flhA Flagellar biosynthesis protein FlhA in Helicobacter pylori [Q9ZM40]

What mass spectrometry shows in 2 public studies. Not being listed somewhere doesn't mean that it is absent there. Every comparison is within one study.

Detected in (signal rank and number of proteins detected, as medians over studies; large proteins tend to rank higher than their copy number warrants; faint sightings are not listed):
- cultured cells | no. 1400 of 2800 (1 study)

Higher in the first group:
- trypsin shaving vs no trypsin, 10 min, unfixed cells — shaving supernatant of live Helicobacter pylori strain J99 cells — quantified only in trypsin 10 min (n=4)
- trypsin shaving vs no trypsin, 20 min, unfixed cells — shaving supernatant of live Helicobacter pylori strain J99 cells — quantified only in trypsin 20 min (n=4)
- trypsin shaving vs no trypsin, 10 min, PFA-fixed cells — shaving supernatant of live Helicobacter pylori strain J99 cells — 2.4-fold (n=4)
- trypsin shaving vs no trypsin, 30 min, PFA-fixed cells — shaving supernatant of live Helicobacter pylori strain J99 cells — 3.1-fold (n=4)